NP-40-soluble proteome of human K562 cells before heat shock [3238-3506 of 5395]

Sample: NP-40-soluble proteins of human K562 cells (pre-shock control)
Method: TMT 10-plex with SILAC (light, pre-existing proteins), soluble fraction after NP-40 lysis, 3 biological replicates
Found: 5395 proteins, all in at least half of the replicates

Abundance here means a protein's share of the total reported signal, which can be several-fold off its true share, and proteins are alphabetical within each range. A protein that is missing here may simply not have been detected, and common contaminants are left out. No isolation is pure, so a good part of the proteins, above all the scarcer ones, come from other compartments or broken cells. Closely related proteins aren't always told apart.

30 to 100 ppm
gene	protein_id	annotated_in
A0A087WV81	A0A087WV81	
A0A087WZ62	A0A087WZ62	
A0A0A6YYB7	A0A0A6YYB7	
ACAA1	P09110	peroxisome
ACYP1	G3V2U7	
AGPAT3	Q9NRZ7	endoplasmic reticulum and nucleus
AK4	P27144	mitochondrion
ALG5	Q9Y673	endoplasmic reticulum
AMMECR1	Q9Y4X0	nucleus
ANKRD50	Q9ULJ7	endosome
ARAF	P10398	
ARL2	P36404	mitochondrion and cytoplasm
ARMC10	Q8N2F6	endoplasmic reticulum and mitochondrion
ATG4B	C9JIK8	
ATP2B4	P23634	cell membrane and cell projection
ATP6AP1	A0A0C4DGX8	
BABAM2	Q9NXR7	cytoplasm and nucleus
BAX	Q07812	mitochondrion and cytoplasm
BCAT2	B3KSI3	
BECN1	Q14457	cytoplasm and Golgi
BLOC1S5	H3BN57	
BMS1	Q14692	nucleus and nucleolus
BRCC3	P46736	nucleus and cytoplasm
C11ORF54	A0A087WT99	
C11orf68	Q9H3H3	
C19orf25	Q9UFG5	
C2ORF49	C9J4K0	
CAMSAP1	Q5T5Y3	cytoplasm and cytoskeleton
CASP3	P42574	cytoplasm
CBLL1	Q75N03	nucleus and nucleoplasm
CBX1	J3KS05	
CCDC174	Q6PII3	nucleus
CCDC91	Q7Z6B0	membrane and Golgi
CCDC93	F8W9X7	
CCZ1B	P86790	lysosome
CD46	P15529	cytoplasmic vesicle and secretory vesicle
CENPH	H0Y9E6	
CEP44	Q9C0F1	cytoplasm and cytoskeleton
CGGBP1	Q9UFW8	nucleus
CHD3	Q12873	nucleus and pml body
CHD7	Q9P2D1	nucleus and nucleolus
CHMP1B	Q7LBR1	cytoplasm and cytosol
CHTOP	Q9Y3Y2	nucleus and nucleolus
CNOT9	Q92600	nucleus and cytoplasm
COG1	A0A087WVI0	
CORO2A	Q92828	
COX20	Q5RI15	mitochondrion
CSRP1	E9PP21	
CT55	Q8WUE5	cytoplasm and cytoplasmic vesicle
CWC15	Q9P013	nucleus
CYP20A1	E9PHG5	
DAB2	P98082	cytoplasm and cytoplasmic vesicle
DCP2	H0Y9T5	
DCUN1D1	C9J8R4	
DDX51	Q8N8A6	nucleus and nucleolus
DDX59	Q5T1V6	cytoplasm and nucleus
DHRS1	Q96LJ7	endoplasmic reticulum
DLG1	A0A0C4DFT3	
DNAJC13	O75165	early endosome and early endosome membrane
DNAJC19	Q96DA6	mitochondrion
DOCK7	H0Y7L2	
DPH2	Q9BQC3	
DSN1	Q9H410	nucleus and chromosome
DUSP23	Q9BVJ7	cytoplasm and cytosol
EGLN1	Q9GZT9	cytoplasm and nucleus
EIF2AK4	Q9P2K8	cytoplasm
EIF4ENIF1	B1AKL4	
ELP5	Q8TE02	nucleus and cytoplasm
EMC10	M0R2A0	
ENSA	A6NMQ3	
EPCAM	B5MCA4	
ERI3	H0Y4B0	
ERLEC1	Q96DZ1	endoplasmic reticulum
ERMAP	Q96PL5	cell membrane and cytoplasm
ETNK1	H0YH69	
FAM120B	F5GY05	
FCHO1	A0A0C3SFZ9	
FHL2	A0A0A0MSG2	
FKBPL	Q9UIM3	
FSAF1	Q8NDD1	chromosome and nucleus
FUCA1	P04066	lysosome
GABARAP	H6UMI1	
GALNT5	Q7Z7M9	Golgi
GFM2	Q969S9	mitochondrion
GGA3	Q9NZ52	Golgi and endosome membrane
GINS1	Q14691	nucleus and chromosome
GIT1	J3QRU8	
GNAQ	P50148	cell membrane and Golgi
GNB2	P62879	cytoplasm and perinuclear region
GP1BB	P13224	membrane
GPAA1	O43292	endoplasmic reticulum
GPALPP1	A0A0A0MRI1	
GPAT3	Q53EU6	endoplasmic reticulum
GSK3A	P49840	
GTF2A1	P52655	nucleus
GTF3C3	Q9Y5Q9	nucleus
GTPBP4	Q9BZE4	nucleus and nucleolus
H3BN98	H3BN98	
HACD3	Q9P035	endoplasmic reticulum
HAGH	H3BPK3	
HARS2	P49590	mitochondrion
HAUS8	Q9BT25	cytoplasm and cytoskeleton
HDAC3	O15379	nucleus and chromosome
HDDC3	Q8N4P3	
HMBOX1	E5RGZ2	
HTRA2	A0A0C4DG44	
IGBP1	P78318	cytoplasm
IGSF3	O75054	membrane
INTS12	A0A087WXN4	
IQSEC1	Q6DN90	cytoplasm and nucleus
IRAK1	D3YTB5	
IREB2	P48200	cytoplasm
JMJD6	K7EJU9	
JPT2	Q9H910	cytoplasm and nucleus
JUP	P14923	cell junction and adherens junction
KCTD5	Q9NXV2	cytoplasm and cytosol
KDM6A	A0A087X0R0	
KHK	P50053	
KIF13A	Q9H1H9	cytoplasm and cytoskeleton
KPNA3	O00505	cytoplasm and nucleus
L2HGDH	C9JVN9	
L3HYPDH	Q96EM0	
LDB1	Q86U70	nucleus
LEMD2	Q8NC56	nucleus and cytoplasm
MAGI1	A0A087WT53	
MAN1A2	O60476	Golgi
MAP1LC3B2	A6NCE7	cytoplasmic vesicle and autophagosome membrane
MCAT	Q8IVS2	mitochondrion
MCU	Q8NE86	mitochondrion
ME2	P23368	mitochondrion
MEMO1	Q9Y316	
MIEF1	B0QY95	
MINDY3	Q9H8M7	nucleus
MIPEP	Q99797	mitochondrion
MLF2	Q15773	cytoplasm and nucleus
MLLT1	Q03111	nucleus
MOCS2	O96007	cytoplasm and cytosol
MON1B	H3BUX9	
MOSPD2	Q8NHP6	endoplasmic reticulum
MPC1	A0A087WVZ0	
MPG	A2IDA3	
MRM1	Q6IN84	mitochondrion
MRPL21	Q7Z2W9	mitochondrion
MRPL28	A2IDC6	
MRPL32	Q9BYC8	mitochondrion
MRPL43	B1AL05	
MRPS18A	Q5QPA5	
MRPS35	P82673	mitochondrion
MTX2	O75431	mitochondrion
MVK	F5H8H2	
NDUFA12	F8VRD8	
NDUFS6	O75380	mitochondrion
NEDD4	P46934	cytoplasm and nucleus
NEMP1	O14524	nucleus
NFAT5	O94916	nucleus and cytoplasm
NFATC2	Q13469	cytoplasm and nucleus
NFKBIE	O00221	cytoplasm
NHLRC2	Q8NBF2	cytoplasm and cytosol
NIPSNAP1	Q9BPW8	mitochondrion
NISCH	Q9Y2I1	cell membrane and cytoplasm
NOM1	Q5C9Z4	nucleus and nucleolus
NOSTRIN	Q8IVI9	cell membrane and cytoplasmic vesicle
NPC1	O15118	late endosome membrane and lysosome
NRAS	P01111	cell membrane and Golgi
NSMCE2	E5RFJ1	
NSMCE3	Q96MG7	cytoplasm and nucleus
NTPCR	Q9BSD7	
NUDT19	A8MXV4	peroxisome
NUS1	Q96E22	endoplasmic reticulum
PALM3	A6NDB9	cytoplasm and cell membrane
PARD6B	Q9BYG5	cytoplasm and cell membrane
PCBD1	P61457	cytoplasm and nucleus
PCIF1	Q9H4Z3	nucleus
PEX6	Q13608	cytoplasm and cytosol
PFKFB3	F2Z2I2	
PIEZO1	Q92508	endoplasmic reticulum and cell membrane
PIGK	Q92643	endoplasmic reticulum
PIP4K2B	P78356	endoplasmic reticulum and cell membrane
PNKP	A0A0D9SFL2	
POLD2	A0A087WWF6	
POLE3	Q9NRF9	nucleus
POLR1F	Q3B726	nucleus and nucleolus
POLRMT	O00411	mitochondrion
PPM1H	Q9ULR3	nucleus and cytoplasm
PRCP	P42785	lysosome
PRPF18	Q99633	nucleus
PTCD2	Q8WV60	mitochondrion
PTP4A2	Q12974	cell membrane and early endosome
PTPRA	P18433	cell membrane and cell junction
QTRT2	Q9H974	cytoplasm and mitochondrion
RAB23	Q9ULC3	cell membrane and cytoplasm
RABEP2	Q9H5N1	cytoplasm and early endosome
RAC1	P63000	cell membrane and melanosome
RACGAP1	Q9H0H5	nucleus and cytoplasm
RAD1	O60671	nucleus
RAD17	A0A0G2JNH5	
RAD51	Q06609	nucleus and cytoplasm
RBM28	Q9NW13	nucleus and nucleolus
RBM42	Q9BTD8	nucleus and cytoplasm
RBM5	P52756	nucleus
RBSN	Q9H1K0	cell membrane and early endosome membrane
RETSAT	Q6NUM9	endoplasmic reticulum
RMND1	A0A087WXU0	
RMND5A	Q9H871	nucleus and nucleoplasm
RNF123	Q5XPI4	cytoplasm
RPL36	Q9Y3U8	cytoplasm and cytosol
RPL37	P61927	cytoplasm
RPS15	K7EJ78	
RRAS2	A0A0C4DGH2	
RUNX1	Q01196	nucleus
S100A11	P31949	cytoplasm and nucleus
SATB2	C9JR56	
SDCBP	O00560	cell junction and focal adhesion
SEC61B	P60468	endoplasmic reticulum
SEPHS1	P49903	cell membrane and nucleus
SHCBP1	Q8NEM2	midbody and cytoplasm
SKA1	Q96BD8	cytoplasm and cytoskeleton
SKP2	A0A0A0MTL5	
SLC12A2	P55011	basolateral cell membrane
SLC27A4	Q6P1M0	endoplasmic reticulum
SMAD4	K7EIU8	
SMARCB1	Q12824	nucleus
SNF8	Q96H20	cytoplasm and endosome membrane
SNRPF	P62306	cytoplasm and cytosol
SNX8	Q9Y5X2	early endosome membrane
SPC24	K7EJH0	
SSSCA1	G3V1B8	
SUGP1	Q8IWZ8	nucleus
SUN2	Q9UH99	nucleus and endosome membrane
SYK	P43405	cell membrane and cytoplasm
SYPL1	C9JYN0	
TAF10	A0A087WWP5	
TBC1D10B	Q4KMP7	cytoplasm and cell membrane
TBC1D23	Q9NUY8	Golgi and cytoplasmic vesicle
TLK2	Q86UE8	nucleus and nucleoplasm
TMED7	Q9Y3B3	endoplasmic reticulum and Golgi
TMEM181	Q9P2C4	membrane
TMEM192	Q8IY95	lysosome and late endosome
TMEM199	J3KS81	
TMEM245	Q9H330	membrane
TMEM263	Q8WUH6	membrane
TOLLIP	Q9H0E2	cytoplasm and endosome
TRAPPC1	Q9Y5R8	Golgi and endoplasmic reticulum
TRAPPC10	P48553	Golgi
TRAPPC11	Q7Z392	Golgi
TRAPPC5	Q8IUR0	Golgi and endoplasmic reticulum
TRIM24	A0A087X1V3	
TRIT1	Q9H3H1	mitochondrion and cytoplasm
TRMT61A	Q96FX7	nucleus
TUSC3	A0A0A0MTC2	
TXNL4B	Q9NX01	nucleus
UBE2Z	Q9H832	cytoplasm and nucleus
UBIAD1	Q9Y5Z9	endoplasmic reticulum and Golgi
UFM1	H0Y614	
UQCC1	B1AKV2	
USE1	G8JLK1	
USP11	G5E9A6	
USP25	Q9UHP3	cytoplasm and nucleus
VAV1	A0A0A0MR07	
VPS4B	O75351	late endosome membrane
VTI1A	Q96AJ9	cytoplasmic vesicle and Golgi
WAC	A0A0A0MRT2	
WNK4	Q96J92	cell junction and tight junction
WWP2	O00308	nucleus
YEATS4	F8W0J4	
YPEL5	P62699	nucleus and cytoplasm
YTHDF1	Q9BYJ9	cytoplasm and p-body
ZBTB33	Q86T24	nucleus and cytoplasm
ZNF592	Q92610	nucleus